# A0A481AYC1 – Cytochrome b-c1 complex subunit 2, mitochondrial, Sus scrofa

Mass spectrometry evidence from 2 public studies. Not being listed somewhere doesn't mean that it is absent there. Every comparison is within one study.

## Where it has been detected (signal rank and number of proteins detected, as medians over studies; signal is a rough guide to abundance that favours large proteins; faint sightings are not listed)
heart	no. 120 of 1400 (1 study)
vocal fold	no. 160 of 1600 (1 study)
small intestine submucosa	no. 530 of 1300 (1 study)